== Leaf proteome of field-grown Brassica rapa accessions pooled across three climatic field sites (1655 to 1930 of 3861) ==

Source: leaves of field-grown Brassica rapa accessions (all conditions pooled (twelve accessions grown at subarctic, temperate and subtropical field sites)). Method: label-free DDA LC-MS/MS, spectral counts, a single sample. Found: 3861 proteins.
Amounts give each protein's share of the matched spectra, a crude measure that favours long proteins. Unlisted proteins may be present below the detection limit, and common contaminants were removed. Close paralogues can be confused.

Rank,Gene or accession,Protein name,Abundance (ppm)
1655,XP_033139627.1,heat shock protein 90-2,81
1656,XP_033138448.1,"phenylalanine--tRNA ligase beta subunit, cytoplasmic",81
1657,XP_033148644.1,"gamma-aminobutyrate transaminase POP2, mitochondrial-like isoform X1",81
1658,XP_033146079.1,putative ATP synthase protein YMF19,81
1659,XP_009101339.1,MLP-like protein 328,81
1660,XP_009147577.1,proteasome subunit alpha type-5-A isoform X2,81
1661,XP_009143548.1,uncharacterized protein LOC103867246,80
1662,XP_009136147.1,fasciclin-like arabinogalactan protein 7,80
1663,XP_009149730.1,chloroplastic import inner membrane translocase subunit HP30-1,80
1664,XP_009107233.1,alanine--tRNA ligase,80
1665,XP_009139277.1,uncharacterized protein LOC103863272,80
1666,XP_009102671.1,14 kDa zinc-binding protein,80
1667,XP_009125728.1,alpha-galactosidase 1,80
1668,XP_009116457.1,"30S ribosomal protein S20, chloroplastic",79
1669,XP_009130397.1,uncharacterized protein LOC103855195,79
1670,XP_009135163.1,eukaryotic translation initiation factor 3 subunit G,79
1671,XP_009139961.1,protein CREG1 isoform X1,79
1672,XP_009146295.1,"probable glucan endo-1,3-beta-glucosidase At4g16260",79
1673,XP_009120261.2,"ATPase 3, plasma membrane-type",79
1674,XP_009140519.1,"translation initiation factor IF3-2, chloroplastic",79
1675,XP_009114481.1,DNA damage-binding protein 1a,79
1676,XP_009121479.1,probable UDP-arabinopyranose mutase 5,79
1677,XP_009130834.1,ACT domain-containing protein ACR12,79
1678,XP_009111930.2,probable nucleolar protein 5-1,79
1679,XP_009127923.1,kunitz trypsin inhibitor 2,78
1680,XP_033137414.1,"30S ribosomal protein S10, chloroplastic",78
1681,XP_009120327.1,phototropin-2 isoform X1,78
1682,XP_009131569.1,TOM1-like protein 1,78
1683,XP_009112164.2,"4-alpha-glucanotransferase DPE1, chloroplastic/amyloplastic",78
1684,XP_009145139.1,14-3-3-like protein GF14 phi,78
1685,XP_009101261.1,glutathione S-transferase Z1,78
1686,XP_009121150.1,ubiquitin domain-containing protein DSK2b,78
1687,XP_009112757.1,GMP synthase [glutamine-hydrolyzing],78
1688,XP_009148069.1,lactoylglutathione lyase isoform X1,78
1689,XP_009126848.1,60S acidic ribosomal protein P3-2,78
1690,XP_009111003.2,110 kDa U5 small nuclear ribonucleoprotein component CLO,78
1691,XP_009134739.1,uncharacterized protein LOC103859009,78
1692,XP_009148736.1,cytochrome b-c1 complex subunit 9,78
1693,XP_009147265.1,"psbP domain-containing protein 1, chloroplastic isoform X1",77
1694,XP_009145937.1,actin-interacting protein 1-2,77
1695,XP_009116594.2,probable leucine-rich repeat receptor-like serine/threonine-protein kinase At3g14840,77
1696,XP_009106477.1,alpha-glucosidase 2 isoform X1,77
1697,XP_009134703.2,"tyrosine--tRNA ligase, chloroplastic/mitochondrial isoform X1",77
1698,XP_009151624.2,"acetyl-CoA acetyltransferase, cytosolic 1",77
1699,XP_009124942.1,uncharacterized GPI-anchored protein At3g06035,77
1700,XP_009109566.2,"15-cis-phytoene desaturase, chloroplastic/chromoplastic",77
1701,XP_009104290.1,40S ribosomal protein S27-2,77
1702,XP_009119300.1,probable methyltransferase PMT8 isoform X1,77
1703,XP_009119404.1,"ferredoxin--nitrite reductase, chloroplastic",77
1704,XP_009146509.1,shikimate O-hydroxycinnamoyltransferase,77
1705,NP_001288920.1,annexin D4,77
1706,XP_009134783.1,pathogenesis-related protein PR-4,77
1707,XP_009133241.1,"bifunctional monothiol glutaredoxin-S16, chloroplastic",77
1708,XP_009103927.1,DJ-1 protein homolog F,77
1709,XP_033130079.1,uncharacterized protein LOC103871657,77
1710,XP_009121005.1,glutamate dehydrogenase 1,76
1711,XP_009137781.1,probable protein phosphatase 2C 58,76
1712,XP_009147214.1,defensin-like protein 205,76
1713,XP_009127941.1,xyloglucan endotransglucosylase/hydrolase protein 24,76
1714,XP_009117812.2,protein TOPLESS,76
1715,XP_033142098.1,"rhodanese-like domain-containing protein 4, chloroplastic",76
1716,XP_009111980.2,40S ribosomal protein S19-3,76
1717,XP_009143868.1,probable peroxygenase 3,76
1718,XP_009147866.1,uncharacterized protein LOC103871378,76
1719,XP_009110060.2,uncharacterized protein LOC103835629,76
1720,XP_009105652.1,hypersensitive-induced response protein 2,75
1721,XP_009121680.1,"ribulose-1,5 bisphosphate carboxylase/oxygenase large subunit N-methyltransferase, chloroplastic",75
1722,XP_009147039.1,nitrile-specifier protein 5,75
1723,XP_009141033.1,protein transport protein SEC13 homolog B,75
1724,XP_009118048.2,"glyceraldehyde-3-phosphate dehydrogenase GAPA2, chloroplastic isoform X1",75
1725,XP_009111567.1,"glucose-6-phosphate 1-dehydrogenase 5, cytoplasmic",75
1726,XP_009139789.1,ubiquitin receptor RAD23d,75
1727,XP_009109264.2,aconitate hydratase 1,75
1728,XP_009147155.1,"galactolipid galactosyltransferase SFR2, chloroplastic",75
1729,XP_033148405.1,villin-2,74
1730,XP_009144742.1,patellin-4,74
1731,XP_009120775.1,"20 kDa chaperonin, chloroplastic",74
1732,XP_033145963.1,"protein CHLORORESPIRATORY REDUCTION 7, chloroplastic isoform X1",74
1733,XP_009118627.1,NADH dehydrogenase [ubiquinone] 1 alpha subcomplex subunit 13-B,74
1734,XP_009146639.1,leucine-rich repeat protein FLOR 1,74
1735,XP_009142404.1,"sufE-like protein 1, chloroplastic/mitochondrial isoform X1",74
1736,XP_009104314.1,proline iminopeptidase,74
1737,XP_033136311.1,mitochondrial uncoupling protein 1,74
1738,XP_009103727.1,putative methyltransferase DDB_G0268948,74
1739,XP_033128847.1,probable pectin methylesterase CGR2,74
1740,XP_009103911.1,"50S ribosomal protein L17, chloroplastic",74
1741,XP_033136687.1,polyubiquitin-like,73
1742,XP_009150276.1,nicalin-1,73
1743,XP_009118445.1,proliferating cell nuclear antigen,73
1744,XP_009121880.1,elongation factor 1-beta 1,73
1745,XP_009123906.1,"protein RETICULATA-RELATED 3, chloroplastic",73
1746,XP_009112115.1,SAL1 phosphatase,73
1747,XP_009128335.2,"photosystem II 10 kDa polypeptide, chloroplastic-like",73
1748,XP_009122388.1,protein MAINTENANCE OF PSII UNDER HIGH LIGHT 1,73
1749,XP_009134190.1,"chlorophyll a-b binding protein CP26, chloroplastic",73
1750,XP_009138640.1,"thylakoid lumenal 17.9 kDa protein, chloroplastic",73
1751,XP_009149801.1,fatty alcohol:caffeoyl-CoA acyltransferase,73
1752,XP_009142410.1,desiccation-related protein At2g46140,73
1753,XP_009147618.1,sodium/calcium exchanger NCL,73
1754,XP_033135434.1,photosystem I subunit O,73
1755,XP_009121897.1,cytokinin riboside 5'-monophosphate phosphoribohydrolase LOG8,73
1756,XP_009103426.1,subtilisin-like protease SBT1.7,73
1757,XP_009108309.1,"asparagine--tRNA ligase, chloroplastic/mitochondrial",73
1758,XP_009143895.1,vesicle-associated membrane protein 722,73
1759,XP_009114782.1,uncharacterized protein LOC103840045,73
1760,XP_009127883.1,"histidinol-phosphate aminotransferase 1, chloroplastic",73
1761,XP_009129600.1,26S proteasome non-ATPase regulatory subunit 2 homolog A,73
1762,XP_009130277.1,ultraviolet-B receptor UVR8 isoform X1,72
1763,XP_009148394.1,"1,2-dihydroxy-3-keto-5-methylthiopentene dioxygenase 2",72
1764,XP_009120006.1,"thiamine thiazole synthase, chloroplastic",72
1765,XP_009111296.1,epoxide hydrolase A,72
1766,XP_009120258.1,putative glucose-6-phosphate 1-epimerase,72
1767,XP_009144656.1,basic leucine zipper and W2 domain-containing protein 2,72
1768,XP_009101833.1,thioredoxin-like protein Clot,72
1769,XP_009150855.1,lysM domain-containing GPI-anchored protein 2 isoform X1,72
1770,XP_033142648.1,"protein IN CHLOROPLAST ATPASE BIOGENESIS, chloroplastic isoform X3",72
1771,XP_009124593.1,WPP domain-containing protein 2,72
1772,XP_009126702.1,non-specific lipid-transfer protein 4,72
1773,XP_009148246.1,cinnamoyl-CoA reductase 1 isoform X1,72
1774,XP_009105409.1,"30S ribosomal protein 3-1, chloroplastic",72
1775,XP_009101739.3,glutathione gamma-glutamylcysteinyltransferase 1,71
1776,XP_009125292.1,probable cytosolic oligopeptidase A,71
1777,XP_009139370.1,mediator of RNA polymerase II transcription subunit 36a isoform X1,71
1778,XP_009120413.1,"D-xylose-proton symporter-like 3, chloroplastic",71
1779,XP_033143098.1,probable mediator of RNA polymerase II transcription subunit 37e,71
1780,XP_009108811.1,probable pectinesterase/pectinesterase inhibitor 44,71
1781,XP_009101784.1,probable calcium-binding protein CML20,71
1782,XP_009105495.1,uncharacterized protein LOC103831346,71
1783,XP_033138932.1,"NAD(P)H-quinone oxidoreductase subunit 1, chloroplastic",71
1784,XP_009125952.1,cytochrome b-c1 complex subunit 7-1,71
1785,XP_018510663.1,"ATP-dependent Clp protease proteolytic subunit-related protein 2, chloroplastic isoform X1",71
1786,XP_009108729.1,coatomer subunit gamma,71
1787,XP_009119218.1,protein disulfide-isomerase like 2-2,70
1788,XP_009149786.1,membrane steroid-binding protein 2,70
1789,XP_033136172.1,probable disease resistance protein RXW24L,70
1790,XP_009113927.2,eukaryotic translation initiation factor 3 subunit D,70
1791,XP_009115794.2,"GDP-mannose 4,6 dehydratase 1",70
1792,XP_033145827.1,N-carbamoylputrescine amidase,70
1793,XP_009138415.1,aldehyde dehydrogenase family 3 member F1 isoform X1,70
1794,XP_009146448.1,"beta-fructofuranosidase, insoluble isoenzyme CWINV1",70
1795,XP_009136133.1,long chain acyl-CoA synthetase 8,70
1796,XP_009128052.1,glutathione S-transferase U10,70
1797,XP_009130203.1,embryo-specific protein ATS3B isoform X2,70
1798,XP_009141380.2,"chlorophyll a-b binding protein 1, chloroplastic",70
1799,XP_009104618.1,"long chain acyl-CoA synthetase 9, chloroplastic",70
1800,XP_009140390.1,"malate dehydrogenase 1, peroxisomal",70
1801,XP_009106158.1,pathogenesis-related protein 5,70
1802,XP_009145353.1,14-3-3-like protein GF14 epsilon,69
1803,Acl1.1,"Acyl carrier protein SF2, chloroplastic",69
1804,XP_009149298.1,60S ribosomal protein L6-1,69
1805,XP_009105005.1,PLASMODESMATA CALLOSE-BINDING PROTEIN 4,69
1806,XP_009135336.2,protein ROOT HAIR DEFECTIVE 3,69
1807,XP_009122013.1,"argininosuccinate lyase, chloroplastic",69
1808,XP_009120386.2,peptidyl-prolyl cis-trans isomerase CYP20-1 isoform X1,69
1809,XP_009133496.1,S-formylglutathione hydrolase,69
1810,XP_018509645.1,"photosynthetic NDH subunit of lumenal location 2, chloroplastic",69
1811,XP_009126763.1,malate dehydrogenase,69
1812,XP_033145793.1,uncharacterized protein LOC103863709 isoform X1,69
1813,XP_009147268.1,GDSL esterase/lipase At3g05180,68
1814,XP_009106270.1,"enoyl-CoA hydratase 2, peroxisomal",68
1815,XP_009145973.2,glutamine synthetase cytosolic isozyme 1-3,68
1816,XP_009143520.1,"thioredoxin-like protein AAED1, chloroplastic",68
1817,XP_009125339.1,26S proteasome non-ATPase regulatory subunit 12 homolog A,68
1818,XP_009143720.1,receptor-like protein EIX1,68
1819,XP_009103954.2,"2-oxoglutarate dehydrogenase, mitochondrial",68
1820,XP_009141176.1,UDP-glycosyltransferase 74D1,68
1821,XP_009136495.1,"ATP-dependent 6-phosphofructokinase 4, chloroplastic",68
1822,XP_009150516.1,"fructose-1,6-bisphosphatase, cytosolic",68
1823,XP_009103236.2,cytochrome c oxidase subunit 6b-1,68
1824,XP_009107643.1,uncharacterized protein LOC103833306,68
1825,XP_009109823.2,nuclear transport factor 2A,68
1826,XP_009136592.1,"protein CHAPERONE-LIKE PROTEIN OF POR1, chloroplastic",68
1827,XP_009138644.1,fatty-acid-binding protein 1,68
1828,XP_009145039.1,"gamma carbonic anhydrase 2, mitochondrial",68
1829,XP_009124159.1,"heat shock protein 90-6, mitochondrial isoform X1",68
1830,XP_009146456.3,beta-galactosidase 1,68
1831,XP_009103366.2,"ferredoxin--NADP reductase, leaf isozyme 2, chloroplastic",68
1832,XP_018512985.2,transmembrane 9 superfamily member 8,67
1833,XP_033138116.1,uncharacterized protein LOC103844628,67
1834,XP_009150414.1,alcohol dehydrogenase,67
1835,XP_009115179.1,elongation factor 1-delta 1,67
1836,XP_009122147.1,cytochrome b-c1 complex subunit 8,67
1837,XP_009101687.1,"ycf3-interacting protein 1, chloroplastic",67
1838,XP_009128024.1,"peptidyl-prolyl cis-trans isomerase CYP26-2, chloroplastic",67
1839,XP_009141117.2,"aspartate aminotransferase, mitochondrial",67
1840,XP_009125277.2,aspartyl protease family protein At5g10770,67
1841,XP_009130626.1,protein LURP-one-related 15,67
1842,XP_009106754.1,"D-glycerate 3-kinase, chloroplastic-like",67
1843,XP_009133652.1,"4-hydroxy-tetrahydrodipicolinate reductase 1, chloroplastic",67
1844,XP_009117977.1,probable inactive purple acid phosphatase 1,67
1845,XP_009150446.1,beta-galactosidase 10,67
1846,XP_009139828.1,zinc finger BED domain-containing protein DAYSLEEPER,66
1847,XP_009132709.1,ran-binding protein 1 homolog b,66
1848,XP_009120323.2,"glucan endo-1,3-beta-glucosidase 6",66
1849,XP_009144011.2,lactoylglutathione lyase isoform X2,66
1850,XP_009122859.1,elongation factor P,66
1851,XP_009104460.1,N-terminal acetyltransferase A complex auxiliary subunit NAA15,66
1852,XP_009103924.1,histone H2A variant 1,66
1853,XP_009121014.1,superoxide dismutase,66
1854,XP_009103941.1,"monothiol glutaredoxin-S14, chloroplastic-like",66
1855,XP_009141383.1,urease accessory protein G,66
1856,XP_009107168.1,ubiquitin carboxyl-terminal hydrolase 6 isoform X1,66
1857,XP_033135472.1,E3 ubiquitin-protein ligase UPL1,66
1858,XP_009118375.1,calreticulin-3,66
1859,XP_009114533.1,vesicle-fusing ATPase,66
1860,XP_009125909.1,"peptidyl-prolyl cis-trans isomerase FKBP19, chloroplastic",66
1861,XP_009141087.1,histone H1.2,65
1862,XP_009150945.1,uncharacterized protein LOC103874290,65
1863,XP_009114919.1,"plastidal glycolate/glycerate translocator 1, chloroplastic",65
1864,XP_009109031.2,uncharacterized protein LOC103834713,65
1865,XP_009114068.1,S-adenosylmethionine synthase 2,65
1866,XP_033139584.1,palmitoyl-protein thioesterase 1,65
1867,XP_009151429.1,"plastidial pyruvate kinase 3, chloroplastic",65
1868,XP_009114774.1,"light-harvesting complex-like protein OHP2, chloroplastic",65
1869,XP_009135185.1,syntaxin-121 isoform X1,65
1870,XP_009139237.1,uridine 5'-monophosphate synthase,65
1871,XP_009130208.1,pectinesterase inhibitor 11-like,64
1872,XP_009111843.1,uncharacterized protein At5g48480,64
1873,XP_009107142.1,ras-related protein RABG3d,64
1874,XP_009150475.1,"glutamate--tRNA ligase, chloroplastic/mitochondrial",64
1875,XP_009133983.1,"thylakoid lumenal 19 kDa protein, chloroplastic",64
1876,XP_009150447.1,"probable glucan 1,3-alpha-glucosidase",64
1877,XP_009129238.1,SEC12-like protein 2 isoform X1,64
1878,XP_009141090.1,trigger factor,64
1879,XP_009104919.1,"serine hydroxymethyltransferase 2, mitochondrial",64
1880,XP_009110321.1,NAP1-related protein 2,64
1881,XP_009134619.1,hypersensitive-induced response protein 3,64
1882,XP_009120009.1,"tryptophan synthase beta chain 1, chloroplastic",63
1883,XP_009134021.2,berberine bridge enzyme-like 19,63
1884,XP_009150164.1,60S ribosomal protein L13-2 isoform X1,63
1885,XP_009149241.1,basic transcription factor 3,63
1886,XP_009133224.2,class V chitinase,63
1887,XP_009125027.1,V-type proton ATPase subunit G1,63
1888,XP_009125189.1,40S ribosomal protein S10-2,63
1889,XP_009144526.2,serine/threonine-protein phosphatase BSL1,63
1890,XP_009138554.1,MA3 DOMAIN-CONTAINING TRANSLATION REGULATORY FACTOR 3,63
1891,XP_009145388.1,"ubiquinol oxidase 1a, mitochondrial",63
1892,XP_009127473.1,tropinone reductase homolog At1g07440,63
1893,XP_009107785.1,acylamino-acid-releasing enzyme isoform X1,63
1894,XP_009136051.1,FAM10 family protein At4g22670 isoform X1,63
1895,XP_009112373.2,subtilisin-like protease SBT1.7,63
1896,NP_001288973.1,putative DNA-binding protein At1g48610,63
1897,XP_009101273.1,defensin-like protein 2,63
1898,XP_009106419.2,nitrate reductase,62
1899,XP_009121863.1,tubulin beta-6 chain,62
1900,XP_009115247.2,methyl-CpG-binding domain-containing protein 11 isoform X1,62
1901,XP_009124205.1,"zeta-carotene desaturase, chloroplastic/chromoplastic",62
1902,XP_009128462.1,protein ILITYHIA,62
1903,XP_009140934.1,histone H2B.3,62
1904,XP_009104542.1,"thiosulfate/3-mercaptopyruvate sulfurtransferase 1, mitochondrial isoform X1",62
1905,XP_009141839.1,protein SRC2,62
1906,XP_009150776.1,UPF0548 protein At2g17695,61
1907,XP_009138947.2,"ketol-acid reductoisomerase, chloroplastic",61
1908,XP_009111544.1,eukaryotic initiation factor 4A-III homolog,61
1909,XP_009106088.1,chaperone protein ClpB1,61
1910,XP_009151912.1,NADPH:quinone oxidoreductase,61
1911,XP_009143867.2,"rhodanese-like domain-containing protein 14, chloroplastic",61
1912,XP_009109111.2,protein TSS,61
1913,XP_009107871.1,"probable acylpyruvase FAHD1, mitochondrial",61
1914,XP_009139095.1,adenylylsulfatase HINT1,61
1915,XP_018513476.1,peroxisomal fatty acid beta-oxidation multifunctional protein AIM1 isoform X1,61
1916,XP_009138588.1,"argininosuccinate synthase, chloroplastic",60
1917,XP_009119049.1,4-hydroxyphenylpyruvate dioxygenase,60
1918,XP_009131050.1,serine carboxypeptidase-like 35,60
1919,XP_009132039.1,beta-glucosidase 3,60
1920,XP_009116676.2,methylenetetrahydrofolate reductase 1,60
1921,XP_009137982.1,bark storage protein A,60
1922,XP_033135853.1,annexin D1 isoform X1,60
1923,XP_009125158.1,"glucose-6-phosphate 1-dehydrogenase 6, cytoplasmic",60
1924,XP_009146921.1,"15-cis-phytoene desaturase, chloroplastic/chromoplastic",60
1925,XP_009150196.1,tetraspanin-3,60
1926,XP_009134187.1,uncharacterized protein LOC103858558,60
1927,XP_009145057.1,ras-related protein RABC1 isoform X1,60
1928,XP_009110658.1,probable calcium-binding protein CML13,60
1929,XP_009147241.2,acyl-CoA-binding domain-containing protein 4 isoform X1,60
1930,XP_009134785.1,hevein-like preproprotein,60